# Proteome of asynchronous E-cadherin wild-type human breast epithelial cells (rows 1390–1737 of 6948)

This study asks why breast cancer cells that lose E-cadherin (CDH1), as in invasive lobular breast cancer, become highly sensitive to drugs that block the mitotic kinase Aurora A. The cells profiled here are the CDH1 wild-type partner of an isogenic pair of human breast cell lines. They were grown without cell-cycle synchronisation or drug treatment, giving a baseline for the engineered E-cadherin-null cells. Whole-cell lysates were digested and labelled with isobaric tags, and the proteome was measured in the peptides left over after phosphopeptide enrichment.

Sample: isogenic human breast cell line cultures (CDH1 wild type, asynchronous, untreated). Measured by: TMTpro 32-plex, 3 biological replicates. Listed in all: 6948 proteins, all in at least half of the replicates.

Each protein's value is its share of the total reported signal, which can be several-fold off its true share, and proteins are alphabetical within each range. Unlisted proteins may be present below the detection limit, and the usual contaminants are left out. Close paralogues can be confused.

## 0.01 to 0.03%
symbol,protein_id,description
AARSD1,Q9BTE6,Alanyl-tRNA editing protein Aarsd1
AASS,Q9UDR5,"Alpha-aminoadipic semialdehyde synthase, mitochondrial"
ACOX1,Q15067,Peroxisomal acyl-coenzyme A oxidase 1
AFF4,Q9UHB7,AF4/FMR2 family member 4
AGFG1,P52594,Arf-GAP domain and FG repeat-containing protein 1
AGO2,Q9UKV8,Protein argonaute-2
AIP,O00170,AH receptor-interacting protein
ALDH1B1,P30837,"Aldehyde dehydrogenase X, mitochondrial"
ALDH1L2,Q3SY69,Mitochondrial 10-formyltetrahydrofolate dehydrogenase
ALDH3A2,P51648,Aldehyde dehydrogenase family 3 member A2
ALDOC,P09972,Fructose-bisphosphate aldolase C
ANKRD17,O75179,Ankyrin repeat domain-containing protein 17
ANKRD28,O15084,Serine/threonine-protein phosphatase 6 regulatory ankyrin repeat subunit A
ANLN,Q9NQW6,Anillin
ANXA11,P50995,Annexin A11
ANXA6,P08133,Annexin A6
AP1G1,O43747,AP-1 complex subunit gamma-1
AP1M1,Q9BXS5,AP-1 complex subunit mu-1
APIP,Q96GX9,Methylthioribulose-1-phosphate dehydratase
ARF5,P84085,ADP-ribosylation factor 5
ARF6,P62330,ADP-ribosylation factor 6
ARHGAP1,Q07960,Rho GTPase-activating protein 1
ARHGEF5,Q12774,Rho guanine nucleotide exchange factor 5
ARPC5,O15511,Actin-related protein 2/3 complex subunit 5
ASH2L,Q9UBL3,Set1/Ash2 histone methyltransferase complex subunit ASH2
ATAD2,Q6PL18,ATPase family AAA domain-containing protein 2
ATAD3A,Q9NVI7,ATPase family AAA domain-containing protein 3A
ATF7IP,Q6VMQ6,Activating transcription factor 7-interacting protein 1
ATP5PF,P18859,"ATP synthase peripheral stalk subunit F6, mitochondrial"
ATP6V0A1,Q93050,V-type proton ATPase 116 kDa subunit a 1
ATP6V1C1,P21283,V-type proton ATPase subunit C 1
ATP6V1H,Q9UI12,V-type proton ATPase subunit H
BAG5,Q9UL15,BAG family molecular chaperone regulator 5
BCAS2,O75934,Pre-mRNA-splicing factor SPF27
BCL2L13,Q9BXK5,Bcl-2-like protein 13
BLMH,Q13867,Bleomycin hydrolase
BOLA2,Q9H3K6,BolA-like protein 2
BRAP,Q7Z569,BRCA1-associated protein
BRAT1,Q6PJG6,Integrator complex assembly factor BRAT1
BTF3L4,Q96K17,Transcription factor BTF3 homolog 4
BYSL,Q13895,Bystin
C3,P01024,Complement C3
CALM3,P0DP25,Calmodulin-3
CAPZB,P47756,F-actin-capping protein subunit beta
CASP1,P29466,Caspase-1
CASP3,P42574,Caspase-3
CBX3,Q13185,Chromobox protein homolog 3
CC2D1A,Q6P1N0,Coiled-coil and C2 domain-containing protein 1A
CCDC22,O60826,Coiled-coil domain-containing protein 22
CDC42BPA,Q5VT25,Serine/threonine-protein kinase MRCK alpha
CEP97,Q8IW35,Centrosomal protein of 97 kDa
CHD1,O14646,Chromodomain-helicase-DNA-binding protein 1
CHD8,Q9HCK8,Chromodomain-helicase-DNA-binding protein 8
CHMP4B,Q9H444,Charged multivesicular body protein 4b
CIAPIN1,Q6FI81,Anamorsin
CLIP1,P30622,CAP-Gly domain-containing linker protein 1
CLPTM1,O96005,Putative lipid scramblase CLPTM1
CMAS,Q8NFW8,N-acylneuraminate cytidylyltransferase
COG4,Q9H9E3,Conserved oligomeric Golgi complex subunit 4
COG7,P83436,Conserved oligomeric Golgi complex subunit 7
COMMD8,Q9NX08,COMM domain-containing protein 8
CORO7,P57737,Coronin-7
CPNE3,O75131,Copine-3
CSK,P41240,Tyrosine-protein kinase CSK
CSNK2A2,P19784,Casein kinase II subunit alpha'
CSRP1,P21291,Cysteine and glycine-rich protein 1
CUL2,Q13617,Cullin-2
DBNL,Q9UJU6,Drebrin-like protein
DCAF1,Q9Y4B6,DDB1- and CUL4-associated factor 1
DCAF13,Q9NV06,DDB1- and CUL4-associated factor 13
DCAF8,Q5TAQ9,DDB1- and CUL4-associated factor 8
DDX10,Q13206,Probable ATP-dependent RNA helicase DDX10
DDX56,Q9NY93,Probable ATP-dependent RNA helicase DDX56
DECR1,Q16698,"2,4-dienoyl-CoA reductase [(3E)-enoyl-CoA-producing], mitochondrial"
DHX30,Q7L2E3,ATP-dependent RNA helicase DHX30
DHX8,Q14562,ATP-dependent RNA helicase DHX8
DIAPH3,Q9NSV4,Protein diaphanous homolog 3
DICER1,Q9UPY3,Endoribonuclease Dicer
DMXL1,Q9Y485,DmX-like protein 1
DNAJB1,P25685,DnaJ homolog subfamily B member 1
DNAJC21,Q5F1R6,DnaJ homolog subfamily C member 21
DNAJC9,Q8WXX5,DnaJ homolog subfamily C member 9
DTD1,Q8TEA8,D-aminoacyl-tRNA deacylase 1
DUT,P33316,"Deoxyuridine 5'-triphosphate nucleotidohydrolase, mitochondrial"
DYNLRB1,Q9NP97,Dynein light chain roadblock-type 1
ECHDC1,Q9NTX5,Ethylmalonyl-CoA decarboxylase
ECHS1,P30084,"Enoyl-CoA hydratase, mitochondrial"
ECI1,P42126,"Enoyl-CoA delta isomerase 1, mitochondrial"
EDEM3,Q9BZQ6,ER degradation-enhancing alpha-mannosidase-like protein 3
EIF1AX,P47813,"Eukaryotic translation initiation factor 1A, X-chromosomal"
EIF2B3,Q9NR50,Translation initiation factor eIF2B subunit gamma
EIF3K,Q9UBQ5,Eukaryotic translation initiation factor 3 subunit K
ENSA,O43768,Alpha-endosulfine
EP400,Q96L91,E1A-binding protein p400
EPS8,Q12929,Epidermal growth factor receptor kinase substrate 8
EXOC2,Q96KP1,Exocyst complex component 2
FAM83G,A6ND36,Protein FAM83G
FASTKD5,Q7L8L6,"FAST kinase domain-containing protein 5, mitochondrial"
FERMT2,Q96AC1,Fermitin family homolog 2
FKBP3,Q00688,Peptidyl-prolyl cis-trans isomerase FKBP3
FNDC3A,Q9Y2H6,Fibronectin type-III domain-containing protein 3A
FNTA,P49354,Protein farnesyltransferase/geranylgeranyltransferase type-1 subunit alpha
FTO,Q9C0B1,Alpha-ketoglutarate-dependent dioxygenase FTO
FUBP3,Q96I24,Far upstream element-binding protein 3
GALNT7,Q86SF2,N-acetylgalactosaminyltransferase 7
GCLC,P48506,Glutamate--cysteine ligase catalytic subunit
GDI1,P31150,Rab GDP dissociation inhibitor alpha
GET3,O43681,ATPase GET3
GLO1,Q04760,Lactoylglutathione lyase
GNAI2,P04899,Guanine nucleotide-binding protein G(i) subunit alpha-2
GNG12,Q9UBI6,Guanine nucleotide-binding protein G(I)/G(S)/G(O) subunit gamma-12
GNL1,P36915,Guanine nucleotide-binding protein-like 1
GNPAT,O15228,Dihydroxyacetone phosphate acyltransferase
GOLGA5,Q8TBA6,Golgin subfamily A member 5
GPX1,P07203,Glutathione peroxidase 1
GRIPAP1,Q4V328,GRIP1-associated protein 1
GRWD1,Q9BQ67,Glutamate-rich WD repeat-containing protein 1
GSTO1,P78417,Glutathione S-transferase omega-1
GTPBP10,A4D1E9,GTP-binding protein 10
H2AC11,P0C0S8,Histone H2A type 1
HADHB,P55084,"Trifunctional enzyme subunit beta, mitochondrial"
HAT1,O14929,Histone acetyltransferase type B catalytic subunit
HDGFL2,Q7Z4V5,Hepatoma-derived growth factor-related protein 2
HEATR5B,Q9P2D3,HEAT repeat-containing protein 5B
HELZ,P42694,Probable helicase with zinc finger domain
HERC2,O95714,E3 ubiquitin-protein ligase HERC2
HINT1,P49773,Adenosine 5'-monophosphoramidase HINT1
HMBS,P08397,Porphobilinogen deaminase
HMGA1,P17096,High mobility group protein HMG-I/HMG-Y
HMGB3,O15347,High mobility group protein B3
HNRNPLL,Q8WVV9,Heterogeneous nuclear ribonucleoprotein L-like
HPRT1,P00492,Hypoxanthine-guanine phosphoribosyltransferase
HTT,P42858,Huntingtin
IGF2BP3,O00425,Insulin-like growth factor 2 mRNA-binding protein 3
IL18,Q14116,Interleukin-18
INTS1,Q8N201,Integrator complex subunit 1
INTS3,Q68E01,Integrator complex subunit 3
INTS6,Q9UL03,Integrator complex subunit 6
JPT2,Q9H910,Jupiter microtubule associated homolog 2
KIAA1217,Q5T5P2,Sickle tail protein homolog
KIF11,P52732,Kinesin-like protein KIF11
KIF14,Q15058,Kinesin-like protein KIF14
KIF15,Q9NS87,Kinesin-like protein KIF15
KIF23,Q02241,Kinesin-like protein KIF23
KIFBP,Q96EK5,KIF-binding protein
KLC2,Q9H0B6,Kinesin light chain 2
KMT2C,Q8NEZ4,Histone-lysine N-methyltransferase 2C
KRR1,Q13601,KRR1 small subunit processome component homolog
KRT8,P05787,"Keratin, type II cytoskeletal 8"
LAMTOR5,O43504,Ragulator complex protein LAMTOR5
LMAN1,P49257,Protein ERGIC-53
LMNB2,Q03252,Lamin-B2
LMO7,Q8WWI1,LIM domain only protein 7
LPP,Q93052,Lipoma-preferred partner
LRRC47,Q8N1G4,Leucine-rich repeat-containing protein 47
LRRC57,Q8N9N7,Leucine-rich repeat-containing protein 57
LRSAM1,Q6UWE0,E3 ubiquitin-protein ligase LRSAM1
LSM14B,Q9BX40,Protein LSM14 homolog B
MAGED2,Q9UNF1,Melanoma-associated antigen D2
MANF,P55145,Mesencephalic astrocyte-derived neurotrophic factor
MAP2K3,P46734,Dual specificity mitogen-activated protein kinase kinase 3
MAP3K20,Q9NYL2,Mitogen-activated protein kinase kinase kinase 20
MAP4K4,O95819,Mitogen-activated protein kinase kinase kinase kinase 4
MAT2B,Q9NZL9,Methionine adenosyltransferase 2 subunit beta
ME1,P48163,NADP-dependent malic enzyme
MED12,Q93074,Mediator of RNA polymerase II transcription subunit 12
MEMO1,Q9Y316,Protein MEMO1
MIF,P14174,Macrophage migration inhibitory factor
MIOS,Q9NXC5,GATOR2 complex protein MIOS
MOCS3,O95396,Adenylyltransferase and sulfurtransferase MOCS3
MOGS,Q13724,Mannosyl-oligosaccharide glucosidase
MRPS9,P82933,Small ribosomal subunit protein uS9m
MSH2,P43246,DNA mismatch repair protein Msh2
MTIF2,P46199,"Translation initiation factor IF-2, mitochondrial"
MYCBP2,O75592,E3 ubiquitin-protein ligase MYCBP2
NAA25,Q14CX7,"N-alpha-acetyltransferase 25, NatB auxiliary subunit"
NAA35,Q5VZE5,"N-alpha-acetyltransferase 35, NatC auxiliary subunit"
NAA50,Q9GZZ1,N-alpha-acetyltransferase 50
NAPA,P54920,Alpha-soluble NSF attachment protein
NAPG,Q99747,Gamma-soluble NSF attachment protein
NBAS,A2RRP1,NBAS subunit of NRZ tethering complex
NBEAL2,Q6ZNJ1,Neurobeachin-like protein 2
NCOR2,Q9Y618,Nuclear receptor corepressor 2
NDRG3,Q9UGV2,Protein NDRG3
NDUFV1,P49821,"NADH dehydrogenase [ubiquinone] flavoprotein 1, mitochondrial"
NDUFV2,P19404,"NADH dehydrogenase [ubiquinone] flavoprotein 2, mitochondrial"
NEDD1,Q8NHV4,Protein NEDD1
NHP2,Q9NX24,H/ACA ribonucleoprotein complex subunit 2
NKRF,O15226,NF-kappa-B-repressing factor
NMT1,P30419,Glycylpeptide N-tetradecanoyltransferase 1
NT5DC1,Q5TFE4,5'-nucleotidase domain-containing protein 1
NUCKS1,Q9H1E3,Nuclear ubiquitous casein and cyclin-dependent kinase substrate 1
NUP85,Q9BW27,Nuclear pore complex protein Nup85
NXF1,Q9UBU9,Nuclear RNA export factor 1
NXN,Q6DKJ4,Nucleoredoxin
ORC3,Q9UBD5,Origin recognition complex subunit 3
PAFAH1B1,P43034,Platelet-activating factor acetylhydrolase IB subunit beta
PBRM1,Q86U86,Protein polybromo-1
PCCB,P05166,"Propionyl-CoA carboxylase beta chain, mitochondrial"
PCK2,Q16822,"Phosphoenolpyruvate carboxykinase [GTP], mitochondrial"
PCMT1,P22061,Protein-L-isoaspartate(D-aspartate) O-methyltransferase
PCNP,Q8WW12,PEST proteolytic signal-containing nuclear protein
PDCD5,O14737,Programmed cell death protein 5
PDHX,O00330,"Pyruvate dehydrogenase protein X component, mitochondrial"
PEX19,P40855,Peroxisomal biogenesis factor 19
PFDN5,Q99471,Prefoldin subunit 5
PGP,A6NDG6,Glycerol-3-phosphate phosphatase
PGRMC1,O00264,Membrane-associated progesterone receptor component 1
PIK3C3,Q8NEB9,Phosphatidylinositol 3-kinase catalytic subunit type 3
PKP2,Q99959,Plakophilin-2
PLOD1,Q02809,"Procollagen-lysine,2-oxoglutarate 5-dioxygenase 1"
PLOD3,O60568,Multifunctional procollagen lysine hydroxylase and glycosyltransferase LH3
PLRG1,O43660,Pleiotropic regulator 1
POLDIP3,Q9BY77,Polymerase delta-interacting protein 3
POLR3A,O14802,DNA-directed RNA polymerase III subunit RPC1
POR,P16435,NADPH--cytochrome P450 reductase
PPP1R9B,Q96SB3,Neurabin-2
PPP4R3A,Q6IN85,Serine/threonine-protein phosphatase 4 regulatory subunit 3A
PRKAR1A,P10644,cAMP-dependent protein kinase type I-alpha regulatory subunit
PRPF4,O43172,U4/U6 small nuclear ribonucleoprotein Prp4
PRPF6,O94906,Pre-mRNA-processing factor 6
PRRC1,Q96M27,Protein PRRC1
PSIP1,O75475,PC4 and SFRS1-interacting protein
PSMB1,P20618,Proteasome subunit beta type-1
PSMB2,P49721,Proteasome subunit beta type-2
PSMC1,P62191,26S proteasome regulatory subunit 4
PSMD5,Q16401,26S proteasome non-ATPase regulatory subunit 5
PSMD7,P51665,26S proteasome non-ATPase regulatory subunit 7
PSMF1,Q92530,Proteasome inhibitor PI31 subunit
PTGES3,Q15185,Prostaglandin E synthase 3
PTGR1,Q14914,Prostaglandin reductase 1
PTPN23,Q9H3S7,Tyrosine-protein phosphatase non-receptor type 23
PTRH2,Q9Y3E5,"Peptidyl-tRNA hydrolase 2, mitochondrial"
RAB11FIP5,Q9BXF6,Rab11 family-interacting protein 5
RAB1A,P62820,Ras-related protein Rab-1A
RAB5C,P51148,Ras-related protein Rab-5C
RABL6,Q3YEC7,Rab-like protein 6
RAC1,P63000,Ras-related C3 botulinum toxin substrate 1
RACGAP1,Q9H0H5,Rac GTPase-activating protein 1
RALGAPB,Q86X10,Ral GTPase-activating protein subunit beta
RALY,Q9UKM9,RNA-binding protein Raly
RANBP1,P43487,Ran-specific GTPase-activating protein
RAPGEF6,Q8TEU7,Rap guanine nucleotide exchange factor 6
RBBP7,Q16576,Histone-binding protein RBBP7
RBM14,Q96PK6,RNA-binding protein 14
RBM15,Q96T37,RNA-binding protein 15
RBM34,P42696,RNA-binding protein 34
RBMS2,Q15434,"RNA-binding motif, single-stranded-interacting protein 2"
RICTOR,Q6R327,Rapamycin-insensitive companion of mTOR
RIOK2,Q9BVS4,Serine/threonine-protein kinase RIO2
ROCK2,O75116,Rho-associated protein kinase 2
RPF1,Q9H9Y2,Ribosome production factor 1
RPL36,Q9Y3U8,Large ribosomal subunit protein eL36
RPS15,P62841,Small ribosomal subunit protein uS19
RPS20,P60866,Small ribosomal subunit protein uS10
RTCA,O00442,RNA 3'-terminal phosphate cyclase
RTF1,Q92541,RNA polymerase-associated protein RTF1 homolog
S100A9,P06702,Protein S100-A9
SARS2,Q9NP81,"Serine--tRNA ligase, mitochondrial"
SCAF4,O95104,SR-related and CTD-associated factor 4
SDAD1,Q9NVU7,Protein SDA1 homolog
SEC14L2,O76054,SEC14-like protein 2
SEC23A,Q15436,Protein transport protein Sec23A
SEC24D,O94855,Protein transport protein Sec24D
SEPTIN10,Q9P0V9,Septin-10
SETD3,Q86TU7,Actin-histidine N-methyltransferase
SH3BGRL,O75368,Adapter SH3BGRL
SKIC8,Q9GZS3,Superkiller complex protein 8
SLC25A24,Q6NUK1,Mitochondrial adenyl nucleotide antiporter SLC25A24
SLC4A1AP,Q9BWU0,Kanadaptin
SLFN5,Q08AF3,Schlafen family member 5
SMARCAD1,Q9H4L7,SWI/SNF-related matrix-associated actin-dependent regulator of chromatin subfamily A containing DEAD/H box 1
SMARCD2,Q92925,SWI/SNF-related matrix-associated actin-dependent regulator of chromatin subfamily D member 2
SMC5,Q8IY18,Structural maintenance of chromosomes protein 5
SMG1,Q96Q15,Serine/threonine-protein kinase SMG1
SMN1,Q16637,Survival motor neuron protein
SMNDC1,O75940,Survival of motor neuron-related-splicing factor 30
SNCA,P37840,Alpha-synuclein
SNX2,O60749,Sorting nexin-2
SNX3,O60493,Sorting nexin-3
SOD2,P04179,"Superoxide dismutase [Mn], mitochondrial"
SPAG5,Q96R06,Sperm-associated antigen 5
SPECC1,Q5M775,Cytospin-B
SPTBN2,O15020,"Spectrin beta chain, non-erythrocytic 2"
SPTLC2,O15270,Serine palmitoyltransferase 2
SQLE,Q14534,Squalene monooxygenase
SRGAP3,O43295,SLIT-ROBO Rho GTPase-activating protein 3
SSRP1,Q08945,FACT complex subunit SSRP1
ST13,P50502,Hsc70-interacting protein
STAG2,Q8N3U4,Cohesin subunit SA-2
STAU2,Q9NUL3,Double-stranded RNA-binding protein Staufen homolog 2
STK24,Q9Y6E0,Serine/threonine-protein kinase 24
STK4,Q13043,Serine/threonine-protein kinase 4
STT3A,P46977,Dolichyl-diphosphooligosaccharide--protein glycosyltransferase subunit STT3A
STXBP3,O00186,Syntaxin-binding protein 3
SUGP1,Q8IWZ8,SURP and G-patch domain-containing protein 1
SUN1,O94901,SUN domain-containing protein 1
TACC1,O75410,Transforming acidic coiled-coil-containing protein 1
TAOK1,Q7L7X3,Serine/threonine-protein kinase TAO1
TBC1D5,Q92609,TBC1 domain family member 5
TBC1D9B,Q66K14,TBC1 domain family member 9B
TBK1,Q9UHD2,Serine/threonine-protein kinase TBK1
TCEA1,P23193,Transcription elongation factor A protein 1
TCERG1,O14776,Transcription elongation regulator 1
TFIP11,Q9UBB9,Tuftelin-interacting protein 11
TGS1,Q96RS0,Trimethylguanosine synthase
THBS1,P07996,Thrombospondin-1
THOP1,P52888,Thimet oligopeptidase
TIGAR,Q9NQ88,"Fructose-2,6-bisphosphatase TIGAR"
TNS3,Q68CZ2,Tensin-3
TP53BP2,Q13625,Apoptosis-stimulating of p53 protein 2
TPD52,P55327,Tumor protein D52
TRIP4,Q15650,Activating signal cointegrator 1
TRMT1L,Q7Z2T5,tRNA (guanine(27)-N(2))-dimethyltransferase
TRNT1,Q96Q11,"CCA tRNA nucleotidyltransferase 1, mitochondrial"
TSFM,P43897,"Elongation factor Ts, mitochondrial"
TSR1,Q2NL82,Pre-rRNA-processing protein TSR1 homolog
TTF2,Q9UNY4,Transcription termination factor 2
TTK,P33981,Dual specificity protein kinase TTK
TXLNA,P40222,Alpha-taxilin
TXLNG,Q9NUQ3,Gamma-taxilin
TXNDC9,O14530,Thioredoxin domain-containing protein 9
UACA,Q9BZF9,Uveal autoantigen with coiled-coil domains and ankyrin repeats
UBE4B,O95155,Ubiquitin conjugation factor E4 B
UCHL3,P15374,Ubiquitin carboxyl-terminal hydrolase isozyme L3
UFL1,O94874,E3 UFM1-protein ligase 1
UFM1,P61960,Ubiquitin-fold modifier 1
URB2,Q14146,Unhealthy ribosome biogenesis protein 2 homolog
USP19,O94966,Ubiquitin carboxyl-terminal hydrolase 19
VAMP7,P51809,Vesicle-associated membrane protein 7
VPS28,Q9UK41,Vacuolar protein sorting-associated protein 28 homolog
VPS33B,Q9H267,Vacuolar protein sorting-associated protein 33B
VPS4B,O75351,Vacuolar protein sorting-associated protein 4B
VPS53,Q5VIR6,Vacuolar protein sorting-associated protein 53 homolog
WASHC4,Q2M389,WASH complex subunit 4
WDR26,Q9H7D7,WD repeat-containing protein 26
WDR43,Q15061,WD repeat-containing protein 43
WDR7,Q9Y4E6,WD repeat-containing protein 7
XPNPEP3,Q9NQH7,Xaa-Pro aminopeptidase 3
XPO7,Q9UIA9,Exportin-7
YWHAG,P61981,14-3-3 protein gamma
YWHAH,Q04917,14-3-3 protein eta
ZC3H7A,Q8IWR0,Zinc finger CCCH domain-containing protein 7A
ZC3HC1,Q86WB0,Zinc finger C3HC-type protein 1
ZFYVE16,Q7Z3T8,Zinc finger FYVE domain-containing protein 16
ZNF598,Q86UK7,E3 ubiquitin-protein ligase ZNF598
ZNF622,Q969S3,Cytoplasmic 60S subunit biogenesis factor ZNF622
ZZEF1,O43149,Zinc finger ZZ-type and EF-hand domain-containing protein 1